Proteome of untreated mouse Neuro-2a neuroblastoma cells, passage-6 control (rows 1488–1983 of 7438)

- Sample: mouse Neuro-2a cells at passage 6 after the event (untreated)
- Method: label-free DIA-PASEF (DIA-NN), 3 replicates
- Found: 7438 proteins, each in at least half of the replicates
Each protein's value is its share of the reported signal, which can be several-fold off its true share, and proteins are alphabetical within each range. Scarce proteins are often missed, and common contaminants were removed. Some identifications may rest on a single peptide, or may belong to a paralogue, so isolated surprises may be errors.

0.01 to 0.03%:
- Aaas
- Abce1
- Abcf1
- Abcf2
- Abhd12
- Acsl1/Acsl5
- Acsl5
- Actn3/Actn2
- Actr1a
- Adam9
- Adh5
- Adk
- Adnp
- Adrm1
- Adsl
- Adss2
- Agfg1
- Aimp2
- Akr7a2
- Alg5
- Ankle2
- Ap2a1
- Ap3b2/Ap3b1
- Apool
- App
- Arfgap2
- Arhgef2
- Arid1a
- Arl8a
- Arpp19
- Asah1
- Asph
- Atp1a3
- Atp1b1
- Atp6v1c1
- Atp6v1h
- Atxn10
- Aurkb
- Bag6
- Bet1
- Blmh
- Bnip1
- Bsdc1
- Btf3l4
- Bysl
- Bzw1
- C1d
- Camk2d
- Capn6
- Cars1
- Cat
- Ccdc86
- Ccdc9
- Ccdc90b
- Ccnb1
- Cd2bp2
- Cd74
- Cdc40
- Cdipt
- Cdk5rap1
- Cdkn2aipnl
- Cenpf
- Cep170
- Cers2
- Chd8
- Cherp
- Chga
- Chmp6
- Chp1
- Cisd3
- Ckap2
- Ckap5
- Clptm1
- Cmc1
- Cmpk1
- Cnn2
- Cnot9
- Cnpy3
- Copb1
- Cops3
- Cops5
- Cox7b
- Cpsf2
- Cpsf7
- Crtap
- Csde1
- Cse1l
- Cstf3
- Ctsb
- Cux1
- Cwc27
- Cyb5a
- Cyp51a1
- D930020B18Rik
- Dap3
- Ddx24
- Ddx42
- Ddx50
- Ddx54
- Ddx56
- Ddx6
- Dimt1
- Disp2
- Dkc1
- Dkk2/Dkk1
- Dnajc5
- Dnajc9
- Dnmt3a
- Dpf2
- Dusp3
- Dync1h1
- Dynlrb1
- Echs1
- Edc4
- Eea1
- Eif3k
- Eif5
- Entpd3
- Eny2
- Epb41
- Epdr1
- Ergic3
- Erlin1
- Esf1
- Exog
- Exosc6
- Fads6
- Fam210a
- Fam98b
- Farsa
- Fech
- Fkbp5
- Fstl1
- Galk1
- Gata4
- Gba1
- Gigyf2
- Ginm1
- Glrx2
- Gnl2
- Gnl3l
- GOLGA7B/Golga7
- Golim4
- Gorasp2
- Got1
- Gpkow
- Grwd1
- Gsr
- Hectd1
- Hexa
- Hmg20a
- Hmgn5
- Hnrnpll
- Hs2st1
- Hsd17b10
- Ica1l/Ica1
- Imp4
- Impact
- Ist1
- Itgav
- Jpt2
- Kif2a
- Kif3a/Kif3b
- Kif5b
- Klc2
- Kpna4
- Kpna6
- Lemd2
- Leo1
- Lman2l
- Lrrc47
- Lsm12
- Lss
- Lta4h
- Lypla2
- Lyrm4
- Macf1
- Mad1l1
- Mad2l1
- Maff
- Mafg
- Maged1
- Maip1
- Manbal
- Map2
- Mbnl1
- Mcm5
- Mecr
- Mia2
- Mllt11
- Morf4l2
- Mpc1
- Mphosph6
- Mpp2
- Mrpl11
- Mrpl18
- Mrpl22
- Mrpl24
- Mrpl30
- Mrpl45
- Mrpl47
- Mrpl49
- Mrpl55
- Mrpl57
- Mrpl9
- Mrps18b
- Mrps2
- Mrps33
- Mrps34
- Mrps5
- Mrps7
- Mrps9
- Mthfd1
- Mtrex
- Mtx1
- Mycbp
- Myg1
- Naa50
- Napg
- Ncbp1
- Ndc80
- Ndufa12
- Ndufa8
- Ndufb4
- Ndufs7
- Nhp2
- Nol10
- Npc1
- Nsd2
- Nt5dc2
- Nudcd2
- Nudt21
- Numb
- Nup58
- Nup88
- Ogfod3
- Pabpc4
- Pals2
- Patz1
- Pbrm1
- Pcdh1
- Pds5b
- Pex3
- Pfn2
- Phf10
- Pigt
- Pin4
- Poglut2
- Polb
- Poldip2
- Poldip3
- Polr1c
- Polr2c
- Polr2h
- Ppif
- Ppp1r10
- Ppp1r12a
- Ppp1r18
- Ppp3r1
- Prkag2
- Prpf4
- Prrc2a
- Prrc2c
- Psmb2
- Psmc3
- Psmd1
- Psmd3
- Psmd6
- Ptcd2
- Pum1/Pum2
- Pwp2
- Pxdn
- Rab21
- Rab31/Rab22a
- Rab5b
- Ralb
- Raver1
- Rbbp6
- Rbm28
- Rbm34
- Rfc2
- Rfc4
- Rnf2
- Rnf20
- Rnh1
- Rpa1
- Rprd1b
- Rps19bp1
- Rras
- Rrp1
- Rrp1b
- Rrp7a
- Rsf1
- Rsl24d1
- Sars2
- Scamp3
- Scfd1
- Scg3
- Sco2
- Scpep1
- Sdcbp
- Sdf2
- Sec11c
- Sec16a
- Shmt1
- Skic8
- Slc25a10
- Slc39a10
- Slc39a6
- Slc39a7
- Smc2
- Smndc1
- Smpd3
- Smu1
- Snx1/Snx2
- Spag7
- Srp72
- Srp9
- Ssr3
- Stim1
- Strap
- Stx16
- Sumo3
- Supt4h1a/Supt4h1b
- Syap1
- Syf2
- Synj2bp
- Taco1
- Taf4
- Tbcb
- Tbl2
- Tcerg1
- Tecr
- Tfb1m
- Tha1
- Thoc2
- Thoc6
- Tm9sf2
- Tmem214
- Tmem263
- Tomm40
- Top2b
- Tpp2
- Tpt1
- Tpx2
- Trmt10c
- Trmt112
- Trp53i11
- Trrap
- Ttc13
- Tusc3
- Txlna
- Txndc17
- Tyw1
- Ube2g2
- Ubxn4
- Uchl3/Uchl4
- Ufm1
- Uggt2
- Unc5c
- Usf1/Usf2
- Utp14a
- Utp15
- Utrn
- Vamp4
- Vamp7
- Vamp8
- Vps25
- Vps35
- Wdr18
- Wdr3
- Wdr46
- Wdr5
- Wdr74
- Yipf4
- Ythdc1
- Zc3hav1
- Zcchc7
- Zfp36l2
- Zfr
- Zmynd11
- Znf219/Zik1/Znf239/…

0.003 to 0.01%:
- Acads
- Acbd3
- Acot2
- Ap2s1
- Arid2
- Arsb
- Bacc1
- Brd4/Brdt/Brd3
- Carhsp1
- Cbr1
- Ccdc51
- Cdk5rap3
- Cebpz
- Chd7
- Chrac1
- Ciao1
- Clpb
- Cops6
- Coq5
- Cr1l
- Dag1
- Dnajb4
- Eif2a
- Eif2b4
- Fam219a
- Fnbp4
- Gcc1
- Glrx5
- Gm15093
- Gmps
- Gnai3
- Golgb1
- Hcfc1
- Hexim2
- Hsbp1
- Iars2
- Incenp
- Inpp5f
- Iscu
- Kiaa2013
- Lpcat1
- Mak16
- Mcat
- Mdn1
- Memo1
- Mmut
- Mphosph8
- Mrpl1
- Mrpl48
- Mtap
- Ncbp2
- Ncbp3
- Ndufa6
- Neo1
- Ngdn
- Nipsnap2
- Nisch
- Nln
- Noa1
- Nol7
- Nova2
- Otub1
- Parl
- Pepd
- Phpt1
- Pigg
- Pkd2
- Pole3
- Ppm1f
- Ppm1g
- Ppp1r9b
- Ppp2r2a
- Prp4k
- Prpf31
- Psmd14
- Ptcd3
- Ptpn23
- Pum2
- Pvr
- Pym1
- Qars1
- Rab3c
- Rab8b
- Rbm42
- Reep2
- Rfc1
- Rpl32
- Rufy3
- Sdhaf4
- Ssr2
- Steep1
- Strbp
- Stt3b
- Surf4
- Sv2c
- Syngr3
- Tm9sf3
- Tmem201
- Tomm5
- Trabd
- Trappc3
- Txn2
- Ube2k
- Ubfd1
- Ubl5
- Ubqln4
- Wbp2
- Wdr82
- Zc3h11a
- Zc3h8
- Zdhhc6
- Zfpl1
- Zwint
- Zyx